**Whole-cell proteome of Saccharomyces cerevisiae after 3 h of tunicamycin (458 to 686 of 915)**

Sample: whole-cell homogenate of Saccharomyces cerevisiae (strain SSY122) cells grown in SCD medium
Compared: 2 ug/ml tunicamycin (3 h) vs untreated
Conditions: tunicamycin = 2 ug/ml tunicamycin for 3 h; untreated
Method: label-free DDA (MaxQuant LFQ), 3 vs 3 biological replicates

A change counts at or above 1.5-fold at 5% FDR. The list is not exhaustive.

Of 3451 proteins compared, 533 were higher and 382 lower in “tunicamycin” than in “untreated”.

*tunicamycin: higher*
YBR085C-A Uncharacterized protein YBR085C-A [2.9×, 3/3 agree, q=0.001]
SCJ1 DnaJ-related protein SCJ1 [2.9×, 3/3 agree, q=0.0006]
PRC1 Carboxypeptidase Y [2.8×, 3/3 agree, q=0.005]
MSP1 Outer mitochondrial transmembrane helix translocase [2.8×, 3/3 agree, q=0.0008]
BGL2 Glucan 1,3-beta-glucosidase [2.8×, 3/3 agree, q=0.002]
ERV29 ER-derived vesicles protein ERV29 [2.8×, 3/3 agree, q=0.001]
LHS1 Heat shock protein 70 homolog LHS1 [2.8×, 3/3 agree, q=0.0007]
GRX1 Glutaredoxin-1 [2.8×, 3/3 agree, q=0.0002]
GTB1 Glucosidase 2 subunit beta [2.8×, 3/3 agree, q=0.02]
CIS3 Cell wall mannoprotein CIS3 [2.8×, 3/3 agree, q=0.002]
INP52 Polyphosphatidylinositol phosphatase INP52 [2.8×, 3/3 agree, q=0.04]
COQ3 Ubiquinone biosynthesis O-methyltransferase, mitochondrial [2.7×, 3/3 agree, q=0.006]
YHR112C Uncharacterized trans-sulfuration enzyme YHR112C [2.7×, 3/3 agree, q=0.0006]
CSG2 Mannosyl phosphorylinositol ceramide synthase regulatory protein CSG2 [2.7×, 3/3 agree, q=0.04]
VTH2/VTH1 VPS10 homolog 2 [2.7×, 3/3 agree, q=0.001]
AIM17 Probable oxidoreductase AIM17 [2.7×, 3/3 agree, q=0.02]
GPD1 Glycerol-3-phosphate dehydrogenase [NAD(+)] 1 [2.7×, 3/3 agree, q=0.002]
FMN1 Riboflavin kinase [2.7×, 3/3 agree, q=0.02]
HSL1 Probable serine/threonine-protein kinase HSL1 [2.7×, 3/3 agree, q=0.002]
GPA2 Guanine nucleotide-binding protein alpha-2 subunit [2.7×, 3/3 agree, q=0.02]
LAM6 Membrane-anchored lipid-binding protein LAM6 [2.7×, 3/3 agree, q=0.008]
STE11 Serine/threonine-protein kinase STE11 [2.7×, 3/3 agree, q=0.006]
UIP3 ULP1-interacting protein 3 [2.7×, 3/3 agree, q=0.005]
YNL115C Uncharacterized vacuolar membrane protein YNL115C [2.6×, 3/3 agree, q=0.001]
SUB1 RNA polymerase II transcriptional coactivator SUB1 [2.6×, 3/3 agree, q=0.002]
YNL134C Uncharacterized protein YNL134C [2.6×, 3/3 agree, q=0.0006]
HFD1 Fatty aldehyde dehydrogenase HFD1 [2.6×, 3/3 agree, q=0.001]
ODC1 Mitochondrial 2-oxodicarboxylate carrier 1 [2.6×, 3/3 agree, q=0.008]
FMP46 Putative redox protein FMP46, mitochondrial [2.6×, 3/3 agree, q=0.002]
DCS1 m7GpppX diphosphatase [2.6×, 3/3 agree, q=0.001]
CAR2 Ornithine aminotransferase [2.6×, 3/3 agree, q=0.003]
KRE5 Killer toxin-resistance protein 5 [2.6×, 3/3 agree, q=0.0005]
TPS1 Alpha,alpha-trehalose-phosphate synthase [UDP-forming] 56 kDa subunit [2.6×, 3/3 agree, q=0.04]
TES1 Peroxisomal acyl-coenzyme A thioester hydrolase 1 [2.6×, 3/3 agree, q=0.003]
XKS1 Xylulose kinase [2.6×, 3/3 agree, q=0.002]
APE1 Vacuolar aminopeptidase 1 [2.5×, 3/3 agree, q=0.0005]
YAK1 Dual specificity protein kinase YAK1 [2.5×, 3/3 agree, q=0.02]
MRP8 Uncharacterized protein MRP8 [2.5×, 3/3 agree, q=0.0006]
MOD5 tRNA dimethylallyltransferase [2.5×, 3/3 agree, q=0.02]
LCB5 Sphingoid long chain base kinase 5 [2.5×, 3/3 agree, q=0.02]
IML2 Inclusion body clearance protein IML2 [2.5×, 3/3 agree, q=0.0007]
ALG12 Dol-P-Man:Man(7)GlcNAc(2)-PP-Dol alpha-1,6-mannosyltransferase [2.5×, 3/3 agree, q=0.0006]
PIC2 Mitochondrial phosphate carrier protein 2 [2.5×, 3/3 agree, q=0.01]
PEP4 Saccharopepsin [2.5×, 3/3 agree, q=0.003]
OYE2 NADPH dehydrogenase 2 [2.5×, 3/3 agree, q=0.0006]
YDR476C Uncharacterized protein YDR476C [2.5×, 3/3 agree, q=0.002]
UBP15 Ubiquitin carboxyl-terminal hydrolase 15 [2.5×, 3/3 agree, q=0.007]
KTR4 Probable mannosyltransferase KTR4 [2.5×, 3/3 agree, q=0.001]
YNL320W Uncharacterized membrane protein YNL320W [2.5×, 3/3 agree, q=0.006]
PMI40 Mannose-6-phosphate isomerase [2.5×, 3/3 agree, q=0.0005]
UFD1 Ubiquitin fusion degradation protein 1 [2.4×, 3/3 agree, q=0.001]
PCS60 Oxalate--CoA ligase [2.4×, 3/3 agree, q=0.0005]
GPC1 Glycerophosphocholine acyltransferase 1 [2.4×, 3/3 agree, q=0.01]
GID8 GID complex subunit 8 [2.4×, 3/3 agree, q=0.02]
ATG42 Vacuolar serine-type carboxypeptidase ATG42 [2.4×, 3/3 agree, q=0.0005]
ARI1 NADPH-dependent aldehyde reductase ARI1 [2.4×, 3/3 agree, q=0.0005]
ERJ5 ER-localized J domain-containing protein 5 [2.4×, 3/3 agree, q=0.002]
ARO9 Aromatic amino acid aminotransferase 2 [2.4×, 3/3 agree, q=0.003]
PEX30 Peroxisomal membrane protein PEX30 [2.4×, 3/3 agree, q=0.01]
YBR053C Uncharacterized protein YBR053C [2.4×, 3/3 agree, q=0.0008]
ACB1 Acyl-CoA-binding protein [2.4×, 3/3 agree, q=0.003]
SEC6 Exocyst complex component SEC6 [2.4×, 3/3 agree, q=0.01]
FLC2 Flavin carrier protein 2 [2.4×, 3/3 agree, q=0.004]
RER2 Dehydrodolichyl diphosphate synthase complex subunit RER2 [2.4×, 3/3 agree, q=0.003]
YET1 Endoplasmic reticulum transmembrane protein 1 [2.4×, 3/3 agree, q=0.0006]
HSP104 Heat shock protein 104 [2.4×, 3/3 agree, q=0.0006]
CLP1 mRNA cleavage and polyadenylation factor CLP1 [2.4×, 3/3 agree, q=0.003]
SFB2 SED5-binding protein 2 [2.3×, 3/3 agree, q=0.001]
USA1 U1 SNP1-associating protein 1 [2.3×, 3/3 agree, q=0.005]
EMA19 Efficient mitochondria targeting-associated protein 19 [2.3×, 3/3 agree, q=0.001]
BNA5 Kynureninase [2.3×, 3/3 agree, q=0.007]
FBP26 Fructose-2,6-bisphosphatase [2.3×, 3/3 agree, q=0.002]
NTA1 Protein N-terminal amidase [2.3×, 3/3 agree, q=0.04]
PTC1 Protein phosphatase 2C homolog 1 [2.3×, 3/3 agree, q=0.007]
ROT1 Protein ROT1 [2.3×, 2/2 agree, q=0.01]
GPP2 Glycerol-1-phosphate phosphohydrolase 2 [2.3×, 3/3 agree, q=0.02]
COQ4 Ubiquinone biosynthesis protein COQ4, mitochondrial [2.3×, 3/3 agree, q=0.02]
BFR1 Nuclear segregation protein BFR1 [2.3×, 3/3 agree, q=0.003]
MDR1 GTPase-activating protein GYP2 [2.3×, 3/3 agree, q=0.01]
YKL091C CRAL-TRIO domain-containing protein YKL091C [2.3×, 3/3 agree, q=0.007]
EXG2 Glucan 1,3-beta-glucosidase 2 [2.2×, 3/3 agree, q=0.04]
MSC1 Meiotic sister chromatid recombination protein 1 [2.2×, 3/3 agree, q=0.02]
OSW7 Outer spore wall protein 7 [2.2×, 3/3 agree, q=0.01]
COQ11 MIOREX complex component 2 [2.2×, 3/3 agree, q=0.03]
RDL1 Thiosulfate:glutathione sulfurtransferase [2.2×, 3/3 agree, q=0.002]
GPI16 GPI transamidase component GPI16 [2.2×, 3/3 agree, q=0.003]
GPI12 N-acetylglucosaminyl-phosphatidylinositol de-N-acetylase [2.2×, 3/3 agree, q=0.03]
PGM2 Phosphoglucomutase 2 [2.2×, 3/3 agree, q=0.02]
GCY1 Glycerol 2-dehydrogenase (NADP(+)) [2.2×, 3/3 agree, q=0.001]
PEP8 Carboxypeptidase Y-deficient protein 8 [2.2×, 3/3 agree, q=0.001]
HSP78 Heat shock protein 78, mitochondrial [2.2×, 3/3 agree, q=0.0005]
SDH8 Succinate dehydrogenase assembly factor 4, mitochondrial [2.2×, 3/3 agree, q=0.01]
PET10 Protein PET10 [2.2×, 3/3 agree, q=0.002]
CSC1 Calcium permeable stress-gated cation channel 1 [2.2×, 3/3 agree, q=0.01]
LST8 Target of rapamycin complex subunit LST8 [2.2×, 3/3 agree, q=0.02]
ECM31 3-methyl-2-oxobutanoate hydroxymethyltransferase [2.2×, 3/3 agree, q=0.01]
GYP5 GTPase-activating protein GYP5 [2.2×, 3/3 agree, q=0.03]
IGO1 mRNA stability protein IGO1 [2.1×, 3/3 agree, q=0.01]
CCP1 Cytochrome c peroxidase, mitochondrial [2.1×, 3/3 agree, q=0.0008]
ABF2 ARS-binding factor 2, mitochondrial [2.1×, 3/3 agree, q=0.007]
OPI10 Protein OPI10 [2.1×, 3/3 agree, q=0.05]
BNA3 Probable kynurenine--oxoglutarate transaminase BNA3 [2.1×, 3/3 agree, q=0.0007]
ARE2 Sterol O-acyltransferase 2 [2.1×, 3/3 agree, q=0.002]
TMT1 Trans-aconitate 3-methyltransferase [2.1×, 3/3 agree, q=0.02]
DLD1 D-lactate dehydrogenase [cytochrome] 1, mitochondrial [2.1×, 3/3 agree, q=0.001]
KIN1 Serine/threonine protein kinase KIN1 [2.1×, 3/3 agree, q=0.007]
SEC12 Guanine nucleotide-exchange factor SEC12 [2.1×, 3/3 agree, q=0.007]
FPR2 Peptidyl-prolyl cis-trans isomerase FPR2 [2.1×, 3/3 agree, q=0.002]
PAR32 Protein PAR32 [2×, 3/3 agree, q=0.01]
MHP1 MAP-homologous protein 1 [2×, 3/3 agree, q=0.02]
OSH6 Oxysterol-binding protein homolog 6 [2×, 3/3 agree, q=0.003]
SCS22 Vesicle-associated membrane protein-associated protein SCS22 [2×, 3/3 agree, q=0.009]
SRC1 Inner nuclear membrane protein SRC1 [2×, 3/3 agree, q=0.02]
DOT5 Peroxiredoxin DOT5 [2×, 3/3 agree, q=0.006]

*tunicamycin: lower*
NOC4 Nucleolar complex protein 4 [1.8×, 3/3 agree, q=0.006]
SWR1 Helicase SWR1 [1.8×, 3/3 agree, q=0.05]
JIP5 WD repeat-containing protein JIP5 [1.8×, 3/3 agree, q=0.04]
KAP122 Importin beta-like protein KAP122 [1.8×, 3/3 agree, q=0.007]
DBP3 ATP-dependent RNA helicase DBP3 [1.8×, 3/3 agree, q=0.005]
UTP21 U3 small nucleolar RNA-associated protein 21 [1.8×, 3/3 agree, q=0.003]
RRP15 Ribosomal RNA-processing protein 15 [1.8×, 3/3 agree, q=0.003]
SET2 Histone-lysine N-methyltransferase, H3 lysine-36 specific [1.8×, 3/3 agree, q=0.006]
TKL2 Transketolase 2 [1.8×, 3/3 agree, q=0.008]
RRP6 Exosome complex exonuclease RRP6 [1.8×, 3/3 agree, q=0.01]
ENP1 Essential nuclear protein 1 [1.8×, 3/3 agree, q=0.009]
BFR2 Protein BFR2 [1.8×, 3/3 agree, q=0.003]
RPS7B Small ribosomal subunit protein eS7B [1.8×, 3/3 agree, q=0.001]
MAK5 ATP-dependent RNA helicase MAK5 [1.8×, 3/3 agree, q=0.003]
NAN1 NET1-associated nuclear protein 1 [1.8×, 3/3 agree, q=0.001]
MPP10 U3 small nucleolar RNA-associated protein MPP10 [1.8×, 3/3 agree, q=0.005]
FUR1 Uracil phosphoribosyltransferase [1.8×, 3/3 agree, q=0.003]
IMP3 U3 small nucleolar ribonucleoprotein protein IMP3 [1.8×, 3/3 agree, q=0.003]
RPA43 DNA-directed RNA polymerase I subunit RPA43 [1.8×, 3/3 agree, q=0.004]
RPS6B/RPS6A Small ribosomal subunit protein eS6B [1.8×, 3/3 agree, q=0.002]
RPF2 Ribosome biogenesis protein RPF2 [1.8×, 3/3 agree, q=0.003]
TRM3 tRNA (guanosine(18)-2'-O)-methyltransferase [1.8×, 3/3 agree, q=0.02]
RLP24 Ribosome biogenesis protein RLP24 [1.8×, 3/3 agree, q=0.02]
HAS1 ATP-dependent RNA helicase HAS1 [1.8×, 3/3 agree, q=0.005]
UTP20 U3 small nucleolar RNA-associated protein 20 [1.8×, 3/3 agree, q=0.002]
RPP2B Large ribosomal subunit protein P2B [1.7×, 3/3 agree, q=0.02]
LCP5 U3 small nucleolar ribonucleoprotein protein LCP5 [1.7×, 3/3 agree, q=0.04]
IMP4 U3 small nucleolar ribonucleoprotein protein IMP4 [1.7×, 3/3 agree, q=0.006]
RPC40 DNA-directed RNA polymerases I and III subunit RPAC1 [1.7×, 3/3 agree, q=0.003]
OLE1 Acyl-CoA desaturase 1 [1.7×, 3/3 agree, q=0.003]
RPL33B Large ribosomal subunit protein eL33B [1.7×, 3/3 agree, q=0.007]
REE1 Regulation of enolase protein 1 [1.7×, 3/3 agree, q=0.008]
RRP5 rRNA biogenesis protein RRP5 [1.7×, 3/3 agree, q=0.002]
DED81 Asparagine--tRNA ligase, cytoplasmic [1.7×, 3/3 agree, q=0.02]
MRH1 Protein MRH1 [1.7×, 3/3 agree, q=0.03]
UTP4 U3 small nucleolar RNA-associated protein 4 [1.7×, 3/3 agree, q=0.003]
RPL8B Large ribosomal subunit protein eL8B [1.7×, 3/3 agree, q=0.002]
RPA190 DNA-directed RNA polymerase I subunit RPA190 [1.7×, 3/3 agree, q=0.001]
RRP8 25S rRNA (adenine(645)-N(1))-methyltransferase [1.7×, 3/3 agree, q=0.007]
MAK21 Ribosome biogenesis protein MAK21 [1.7×, 3/3 agree, q=0.003]
UTP25 U3 small nucleolar RNA-associated protein 25 [1.7×, 3/3 agree, q=0.005]
RPL21A Large ribosomal subunit protein eL21A [1.7×, 3/3 agree, q=0.02]
POL1 DNA polymerase alpha catalytic subunit A [1.7×, 3/3 agree, q=0.04]
RLF2 Chromatin assembly factor 1 subunit A [1.7×, 3/3 agree, q=0.009]
ERB1 Ribosome biogenesis protein ERB1 [1.7×, 3/3 agree, q=0.003]
ACO2 Homocitrate dehydratase, mitochondrial [1.7×, 3/3 agree, q=0.005]
RPL4A Large ribosomal subunit protein uL4A [1.7×, 3/3 agree, q=0.006]
ADO1 Adenosine kinase [1.7×, 3/3 agree, q=0.005]
TYW1 S-adenosyl-L-methionine-dependent tRNA 4-demethylwyosine synthase [1.7×, 3/3 agree, q=0.02]
RPS27B/RPS27A Small ribosomal subunit protein eS27B [1.7×, 3/3 agree, q=0.007]
IPI3 Pre-rRNA-processing protein IPI3 [1.7×, 3/3 agree, q=0.004]
RPL34A/RPL34B Large ribosomal subunit protein eL34A [1.7×, 3/3 agree, q=0.004]
MET6 5-methyltetrahydropteroyltriglutamate--homocysteine methyltransferase [1.7×, 3/3 agree, q=0.003]
MAK11 Protein MAK11 [1.7×, 3/3 agree, q=0.008]
RKI1 Ribose-5-phosphate isomerase [1.7×, 3/3 agree, q=0.005]
ARG8 Acetylornithine aminotransferase, mitochondrial [1.7×, 3/3 agree, q=0.002]
RRB1 Ribosome assembly protein RRB1 [1.7×, 3/3 agree, q=0.003]
SOF1 Protein SOF1 [1.7×, 3/3 agree, q=0.01]
RPS15 Small ribosomal subunit protein uS19 [1.7×, 3/3 agree, q=0.006]
LYS2 L-2-aminoadipate reductase [1.7×, 3/3 agree, q=0.002]
YEF3 Elongation factor 3A [1.7×, 3/3 agree, q=0.003]
RRP17 Ribosomal RNA-processing protein 17 [1.7×, 3/3 agree, q=0.03]
UTP18 U3 small nucleolar RNA-associated protein 18 [1.7×, 3/3 agree, q=0.03]
YVH1 Tyrosine-protein phosphatase YVH1 [1.7×, 3/3 agree, q=0.02]
RPL22A Large ribosomal subunit protein eL22A [1.7×, 3/3 agree, q=0.04]
YBR242W 5'-deoxynucleotidase YBR242W [1.7×, 3/3 agree, q=0.03]
RPS21A Small ribosomal subunit protein eS21A [1.7×, 3/3 agree, q=0.008]
RPS18B/RPS18A Small ribosomal subunit protein uS13B [1.7×, 3/3 agree, q=0.007]
ADE6 Phosphoribosylformylglycinamidine synthase [1.7×, 3/3 agree, q=0.003]
FAA4 Long-chain-fatty-acid--CoA ligase 4 [1.7×, 3/3 agree, q=0.004]
PFF1 Vacuolar membrane protease [1.7×, 3/3 agree, q=0.03]
UTP10 U3 small nucleolar RNA-associated protein 10 [1.7×, 3/3 agree, q=0.003]
YHR020W Putative proline--tRNA ligase YHR020W [1.7×, 3/3 agree, q=0.01]
RPL24B Large ribosomal subunit protein eL24B [1.7×, 3/3 agree, q=0.02]
ELP2 Elongator complex protein 2 [1.7×, 3/3 agree, q=0.004]
LRP1 Exosome complex protein LRP1 [1.7×, 3/3 agree, q=0.04]
EIS1 Eisosome protein 1 [1.7×, 3/3 agree, q=0.004]
RPS17B/RPS17A Small ribosomal subunit protein eS17B [1.7×, 3/3 agree, q=0.004]
FSH1 Family of serine hydrolases 1 [1.7×, 3/3 agree, q=0.003]
RPL6A Large ribosomal subunit protein eL6A [1.7×, 3/3 agree, q=0.02]
CPA2 Carbamoyl phosphate synthase arginine-specific large chain [1.6×, 3/3 agree, q=0.006]
EBP2 rRNA-processing protein EBP2 [1.6×, 3/3 agree, q=0.005]
SYO1 Synchronized import protein 1 [1.6×, 3/3 agree, q=0.05]
URA5 Orotate phosphoribosyltransferase 1 [1.6×, 3/3 agree, q=0.008]
NOP1 rRNA 2'-O-methyltransferase fibrillarin [1.6×, 3/3 agree, q=0.02]
ARO4 Phospho-2-dehydro-3-deoxyheptonate aldolase, tyrosine-inhibited [1.6×, 3/3 agree, q=0.003]
RPL3 Large ribosomal subunit protein uL3 [1.6×, 3/3 agree, q=0.005]
RPS19B/RPS19A Small ribosomal subunit protein eS19B [1.6×, 3/3 agree, q=0.003]
ACL4 Assembly chaperone of RPL4 [1.6×, 3/3 agree, q=0.02]
RPL14B/RPL14A Large ribosomal subunit protein eL14B [1.6×, 3/3 agree, q=0.005]
LIA1 Deoxyhypusine hydroxylase [1.6×, 3/3 agree, q=0.02]
RPL9A Large ribosomal subunit protein uL6A [1.6×, 3/3 agree, q=0.008]
RPL21B Large ribosomal subunit protein eL21B [1.6×, 3/3 agree, q=0.03]
TRM112 Multifunctional methyltransferase subunit TRM112 [1.6×, 3/3 agree, q=0.01]
GLY1 Low specificity L-threonine aldolase [1.6×, 3/3 agree, q=0.008]
PWP2 Periodic tryptophan protein 2 [1.6×, 3/3 agree, q=0.01]
PEA2 Protein PEA2 [1.6×, 3/3 agree, q=0.04]
RPL37B Large ribosomal subunit protein eL37B [1.6×, 3/3 agree, q=0.006]
DBP7 ATP-dependent RNA helicase DBP7 [1.6×, 3/3 agree, q=0.007]
DBP9 ATP-dependent RNA helicase DBP9 [1.6×, 3/3 agree, q=0.004]
RRP12 Ribosomal RNA-processing protein 12 [1.6×, 3/3 agree, q=0.004]
SAM3 S-adenosylmethionine permease SAM3 [1.6×, 3/3 agree, q=0.01]
ARO1 Pentafunctional AROM polypeptide [1.6×, 3/3 agree, q=0.006]
FPR4 FK506-binding protein 4 [1.6×, 3/3 agree, q=0.02]
NOP2 25S rRNA (cytosine(2870)-C(5))-methyltransferase [1.6×, 3/3 agree, q=0.006]
RPA34 DNA-directed RNA polymerase I subunit RPA34 [1.6×, 3/3 agree, q=0.01]
DPH1 2-(3-amino-3-carboxypropyl)histidine synthase subunit 1 [1.6×, 3/3 agree, q=0.02]
NIP7 60S ribosome subunit biogenesis protein NIP7 [1.6×, 3/3 agree, q=0.003]
TMA23 Protein TMA23 [1.6×, 3/3 agree, q=0.02]
RPL31A Large ribosomal subunit protein eL31A [1.6×, 3/3 agree, q=0.02]
RPL10 Large ribosomal subunit protein uL16 [1.6×, 3/3 agree, q=0.02]
RPL2B/RPL2A Large ribosomal subunit protein uL2B [1.6×, 3/3 agree, q=0.01]
URA7 CTP synthase 1 [1.6×, 3/3 agree, q=0.006]
CBF5 H/ACA ribonucleoprotein complex subunit CBF5 [1.6×, 3/3 agree, q=0.004]
KAP123 Importin subunit beta-4 [1.6×, 3/3 agree, q=0.002]